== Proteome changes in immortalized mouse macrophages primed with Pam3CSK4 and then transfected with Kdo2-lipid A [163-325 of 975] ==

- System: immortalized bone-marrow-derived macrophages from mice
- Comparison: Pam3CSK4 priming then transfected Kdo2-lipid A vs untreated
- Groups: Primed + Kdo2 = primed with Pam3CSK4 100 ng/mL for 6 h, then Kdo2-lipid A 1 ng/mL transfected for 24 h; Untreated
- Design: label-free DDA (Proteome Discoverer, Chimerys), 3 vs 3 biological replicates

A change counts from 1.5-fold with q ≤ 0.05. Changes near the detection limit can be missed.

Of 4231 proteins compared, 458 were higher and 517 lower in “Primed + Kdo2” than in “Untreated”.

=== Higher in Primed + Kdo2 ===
- Map4 (Microtubule-associated protein 4) | 4.6-fold, 3/3 agree
- Mpeg1 (Macrophage-expressed gene 1 protein) | 4.5-fold, 3/3 agree
- Rrp15 (RRP15-like protein) | 4.5-fold, 3/3 agree
- Tapbp (Tapasin) | 4.5-fold, 3/3 agree
- Cebpb (CCAAT/enhancer-binding protein beta) | 4.4-fold, 3/3 agree
- Cwc15 (Spliceosome-associated protein CWC15 homolog) | 4.4-fold, 3/3 agree
- Ca13 (Carbonic anhydrase 13) | 4.3-fold, 3/3 agree
- Slx9 (Ribosome biogenesis protein SLX9 homolog) | 4.2-fold, 3/3 agree
- Cth (Cystathionine gamma-lyase) | 4.2-fold, 3/3 agree
- Ak6 (Adenylate kinase isoenzyme 6) | 4.1-fold, 2/2 agree
- Impact (Protein IMPACT) | 4-fold, 3/3 agree
- Rplp1 (Large ribosomal subunit protein P1) | 4-fold, 3/3 agree
- Tbc1d1 (TBC1 domain family member 1) | 3.9-fold, 3/3 agree
- Ifit3 (Interferon-induced protein with tetratricopeptide repeats 3) | 3.9-fold, 3/3 agree
- Prrc2c (Protein PRRC2C) | 3.9-fold, 3/3 agree
- Uchl1 (Ubiquitin carboxyl-terminal hydrolase isozyme L1) | 3.8-fold, 3/3 agree
- Ggct (Gamma-glutamylcyclotransferase) | 3.8-fold, 3/3 agree
- Sod2 (Superoxide dismutase [Mn], mitochondrial) | 3.8-fold, 3/3 agree
- Chid1 (Chitinase domain-containing protein 1) | 3.7-fold, 3/3 agree
- Tgfbrap1 (Transforming growth factor-beta receptor-associated protein 1) | 3.7-fold, 3/3 agree
- Ehd1 (EH domain-containing protein 1) | 3.7-fold, 3/3 agree
- Oasl2 (2'-5'-oligoadenylate synthase-like protein 2) | 3.7-fold, 3/3 agree
- Rhof (Rho-related GTP-binding protein RhoF) | 3.7-fold, 2/2 agree
- Sbno1 (Protein strawberry notch homolog 1) | 3.7-fold, 3/3 agree
- Cnot11 (CCR4-NOT transcription complex subunit 11) | 3.6-fold, 3/3 agree
- Lrrc25 (Leucine-rich repeat-containing protein 25) | 3.6-fold, 3/3 agree
- Pld3 (5'-3' exonuclease PLD3) | 3.6-fold, 3/3 agree
- Eloa (Elongin-A) | 3.6-fold, 3/3 agree
- Sqstm1 (Sequestosome-1) | 3.6-fold, 3/3 agree
- Rbm8a (RNA-binding protein 8A) | 3.5-fold, 3/3 agree
- Fabp4 (Fatty acid-binding protein, adipocyte) | 3.5-fold, 3/3 agree
- Gsr (Glutathione reductase, mitochondrial) | 3.5-fold, 3/3 agree
- Fosl2 (Fos-related antigen 2) | 3.5-fold, 3/3 agree
- Mif (Macrophage migration inhibitory factor) | 3.4-fold, 3/3 agree
- Dcaf11 (DDB1- and CUL4-associated factor 11) | 3.4-fold, 2/2 agree
- Rpl29 (Large ribosomal subunit protein eL29) | 3.4-fold, 3/3 agree
- Hspa2 (Heat shock-related 70 kDa protein 2) | 3.4-fold, 3/3 agree
- Derpc (Decreased expression in renal and prostate cancer protein) | 3.3-fold, 3/3 agree
- Ezh2 (Histone-lysine N-methyltransferase EZH2) | 3.3-fold, 2/2 agree
- Ikbke (Inhibitor of nuclear factor kappa-B kinase subunit epsilon) | 3.3-fold, 3/3 agree
- Timm29 (Mitochondrial import inner membrane translocase subunit Tim29) | 3.3-fold, 3/3 agree
- Lgals3bp (Galectin-3-binding protein) | 3.3-fold, 3/3 agree
- Siglec1 (Sialoadhesin) | 3.2-fold, 3/3 agree
- Arb2a (Cotranscriptional regulator ARB2A) | 3.2-fold, 2/2 agree
- Cltb (Clathrin light chain B) | 3.2-fold, 3/3 agree
- Cul4b (Cullin-4B) | 3.2-fold, 3/3 agree
- Prdx5 (Peroxiredoxin-5, mitochondrial) | 3.2-fold, 3/3 agree
- Rpl26 (Large ribosomal subunit protein uL24) | 3.2-fold, 3/3 agree
- Crtap (Cartilage-associated protein) | 3.2-fold, 3/3 agree
- Hmox1 (Heme oxygenase 1) | 3.2-fold, 3/3 agree
- Ripk2 (Receptor-interacting serine/threonine-protein kinase 2) | 3.1-fold, 3/3 agree
- Blnk (B-cell linker protein) | 3.1-fold, 3/3 agree
- Ifi211 (Interferon-activable protein 211) | 3.1-fold, 3/3 agree
- Acsl1 (Long-chain-fatty-acid--CoA ligase 1) | 3.1-fold, 3/3 agree
- Pik3r5 (Phosphoinositide 3-kinase regulatory subunit 5) | 3.1-fold, 3/3 agree
- Pi4k2a (Phosphatidylinositol 4-kinase type 2-alpha) | 3-fold, 3/3 agree
- Pip5k1a (Phosphatidylinositol 4-phosphate 5-kinase type-1 alpha) | 3-fold, 3/3 agree
- Akap13 (A-kinase anchor protein 13) | 3-fold, 3/3 agree
- Taf6 (Transcription initiation factor TFIID subunit 6) | 3-fold, 3/3 agree
- Atg101 (Autophagy-related protein 101) | 3-fold, 3/3 agree
- Parp14 (Protein mono-ADP-ribosyltransferase PARP14) | 3-fold, 3/3 agree
- Rel (Proto-oncogene c-Rel) | 3-fold, 3/3 agree
- Kif1c (Kinesin-like protein KIF1C) | 3-fold, 3/3 agree

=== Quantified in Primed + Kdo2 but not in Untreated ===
- Mindy2 (Ubiquitin carboxyl-terminal hydrolase MINDY-2) | 3/3 replicates
- Dvl3 (Segment polarity protein dishevelled homolog DVL-3) | 3/3 replicates
- Svil (Supervillin) | 3/3 replicates
- Baz1a (Bromodomain adjacent to zinc finger domain protein 1A) | 3/3 replicates
- Q5XFZ0 (UPF0711 protein C18orf21 homolog) | 3/3 replicates
- Zcchc17 (Zinc finger CCHC domain-containing protein 17) | 3/3 replicates
- Txnrd3 (Thioredoxin reductase 3) | 3/3 replicates
- Dennd1b (DENN domain-containing protein 1B) | 3/3 replicates

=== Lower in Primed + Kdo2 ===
- Mccc1 (Methylcrotonoyl-CoA carboxylase subunit alpha, mitochondrial) | 4.1-fold, 3/3 agree
- Mrpl28 (Large ribosomal subunit protein bL28m) | 4-fold, 3/3 agree
- Cog8 (Conserved oligomeric Golgi complex subunit 8) | 4-fold, 3/3 agree
- Slirp (SRA stem-loop-interacting RNA-binding protein, mitochondrial) | 4-fold, 3/3 agree
- Slc16a1 (Monocarboxylate transporter 1) | 3.9-fold, 3/3 agree
- Bbc3 (Bcl-2-binding component 3) | 3.9-fold, 2/2 agree
- Gusb (Beta-glucuronidase) | 3.9-fold, 3/3 agree
- Itga6 (Integrin alpha-6) | 3.8-fold, 3/3 agree
- Kifc1 (Kinesin-like protein KIFC1) | 3.7-fold, 3/3 agree
- Bmp2k (BMP-2-inducible protein kinase) | 3.7-fold, 3/3 agree
- Sulf2 (Extracellular sulfatase Sulf-2) | 3.7-fold, 3/3 agree
- Psme3ip1 (PSME3-interacting protein) | 3.7-fold, 3/3 agree
- Arl6ip5 (PRA1 family protein 3) | 3.7-fold, 3/3 agree
- Pclaf (PCNA-associated factor) | 3.6-fold, 3/3 agree
- Cox6c (Cytochrome c oxidase subunit 6C) | 3.6-fold, 3/3 agree
- Phyh (Phytanoyl-CoA dioxygenase, peroxisomal) | 3.6-fold, 2/2 agree
- Rbm5 (RNA-binding protein 5) | 3.6-fold, 3/3 agree
- Slc1a5 (Neutral amino acid transporter B(0)) | 3.6-fold, 3/3 agree
- Gng2 (Guanine nucleotide-binding protein G(I)/G(S)/G(O) subunit gamma-2) | 3.6-fold, 3/3 agree
- Ndrg1 (Protein NDRG1) | 3.6-fold, 3/3 agree
- Eif2d (Eukaryotic translation initiation factor 2D) | 3.6-fold, 3/3 agree
- Acsf2 (Medium-chain acyl-CoA ligase ACSF2, mitochondrial) | 3.6-fold, 2/2 agree
- Acbd5 (Acyl-CoA-binding domain-containing protein 5) | 3.5-fold, 3/3 agree
- Mrpl44 (Large ribosomal subunit protein mL44) | 3.5-fold, 2/2 agree
- Adprs (ADP-ribosylhydrolase ARH3) | 3.5-fold, 3/3 agree
- Uqcc1 (Ubiquinol-cytochrome c reductase complex assembly factor 1) | 3.5-fold, 3/3 agree
- Ctr9 (RNA polymerase-associated protein CTR9 homolog) | 3.5-fold, 2/2 agree
- Atp2b1 (Plasma membrane calcium-transporting ATPase 1) | 3.5-fold, 3/3 agree
- Ehmt2 (Histone-lysine N-methyltransferase EHMT2) | 3.4-fold, 2/2 agree
- Ubr7 (Putative E3 ubiquitin-protein ligase UBR7) | 3.4-fold, 2/2 agree
- Mrpl11 (Large ribosomal subunit protein uL11m) | 3.4-fold, 3/3 agree
- Tlr13 (Toll-like receptor 13) | 3.3-fold, 2/2 agree
- Sos1 (Son of sevenless homolog 1) | 3.3-fold, 2/2 agree
- Anapc1 (Anaphase-promoting complex subunit 1) | 3.3-fold, 3/3 agree
- Ndufv2 (NADH dehydrogenase [ubiquinone] flavoprotein 2, mitochondrial) | 3.2-fold, 3/3 agree
- Mtss1 (Protein MTSS 1) | 3.2-fold, 2/2 agree
- Ppil2 (RING-type E3 ubiquitin-protein ligase PPIL2) | 3.2-fold, 3/3 agree
- Ctnna1 (Catenin alpha-1) | 3.2-fold, 3/3 agree
- Mical1 ([F-actin]-monooxygenase MICAL1) | 3.2-fold, 3/3 agree
- Echdc1 (Ethylmalonyl-CoA decarboxylase) | 3.2-fold, 3/3 agree
- Mrpl3 (Large ribosomal subunit protein uL3m) | 3.2-fold, 3/3 agree
- Trrap (Transformation/transcription domain-associated protein) | 3.1-fold, 3/3 agree
- Pcid2 (PCI domain-containing protein 2) | 3.1-fold, 2/2 agree
- Ptprc (Receptor-type tyrosine-protein phosphatase C) | 3.1-fold, 3/3 agree
- Frg1 (Protein FRG1) | 3.1-fold, 3/3 agree
- Ndufs2 (NADH dehydrogenase [ubiquinone] iron-sulfur protein 2, mitochondrial) | 3-fold, 3/3 agree
- Unc45a (Protein unc-45 homolog A) | 3-fold, 2/2 agree
- Rftn1 (Raftlin) | 3-fold, 3/3 agree
- Smg9 (Nonsense-mediated mRNA decay factor SMG9) | 3-fold, 3/3 agree
- Ndufs7 (NADH dehydrogenase [ubiquinone] iron-sulfur protein 7, mitochondrial) | 3-fold, 3/3 agree
- Pold3 (DNA polymerase delta subunit 3) | 3-fold, 3/3 agree
- Taco1 (Translational activator of cytochrome c oxidase 1) | 3-fold, 2/2 agree
- Sod1 (Superoxide dismutase [Cu-Zn]) | 3-fold, 3/3 agree
- Gatm (Glycine amidinotransferase, mitochondrial) | 3-fold, 3/3 agree
- Ptcd3 (Small ribosomal subunit protein mS39) | 3-fold, 3/3 agree
- Ifi30 (Gamma-interferon-inducible lysosomal thiol reductase) | 3-fold, 3/3 agree
- Cpox (Oxygen-dependent coproporphyrinogen-III oxidase, mitochondrial) | 2.9-fold, 3/3 agree
- Mrpl9 (Large ribosomal subunit protein bL9m) | 2.9-fold, 3/3 agree
- Aifm1 (Apoptosis-inducing factor 1, mitochondrial) | 2.9-fold, 3/3 agree
- Arfip2 (Arfaptin-2) | 2.9-fold, 3/3 agree
- Rida (2-iminobutanoate/2-iminopropanoate deaminase) | 2.9-fold, 3/3 agree
- Rab9a (Ras-related protein Rab-9A) | 2.9-fold, 3/3 agree

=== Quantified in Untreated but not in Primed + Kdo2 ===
- Ssh2 (Protein phosphatase Slingshot homolog 2) | 3/3 replicates
- Pex10 (Peroxisome biogenesis factor 10) | 3/3 replicates
- Wdr13 (WD repeat-containing protein 13) | 3/3 replicates
- Mrpl45 (Large ribosomal subunit protein mL45) | 3/3 replicates
- Igsf6 (Immunoglobulin superfamily member 6) | 3/3 replicates
- Pgrmc1 (Membrane-associated progesterone receptor component 1) | 3/3 replicates
- Adam9 (Disintegrin and metalloproteinase domain-containing protein 9) | 3/3 replicates
- Frmd4b (FERM domain-containing protein 4B) | 3/3 replicates
- P2rx7 (P2X purinoceptor 7) | 3/3 replicates
- Tmem87a (Transmembrane protein 87A) | 3/3 replicates
- Aamdc (Mth938 domain-containing protein) | 3/3 replicates
- Cdk19 (Cyclin-dependent kinase 19) | 3/3 replicates
- Atrip (ATR-interacting protein) | 3/3 replicates
- Snx16 (Sorting nexin-16) | 3/3 replicates
- Slc23a2 (Solute carrier family 23 member 2) | 3/3 replicates
- Abhd12 (Lysophosphatidylserine lipase ABHD12) | 3/3 replicates
- Cstf2t (Cleavage stimulation factor subunit 2 tau variant) | 3/3 replicates
- Tpk1 (Thiamine pyrophosphokinase 1) | 3/3 replicates
- Mrpl16 (Large ribosomal subunit protein uL16m) | 3/3 replicates
- Cdca8 (Borealin) | 3/3 replicates
- Brd9 (Bromodomain-containing protein 9) | 3/3 replicates
- Aplf (Aprataxin and PNK-like factor) | 3/3 replicates
- S100a1 (Protein S100-A1) | 3/3 replicates
- Sdc4 (Syndecan-4) | 3/3 replicates
- Ccny (Cyclin-Y) | 3/3 replicates
- Ralgapb (Ral GTPase-activating protein subunit beta) | 3/3 replicates
- Sorbs1 (Sorbin and SH3 domain-containing protein 1) | 3/3 replicates
- Slc12a2 (Solute carrier family 12 member 2) | 3/3 replicates
- Wrap53 (Telomerase Cajal body protein 1) | 3/3 replicates
- Mto1 (5-taurinomethyluridine-[tRNA] synthase subunit MTO1, mitochondrial) | 3/3 replicates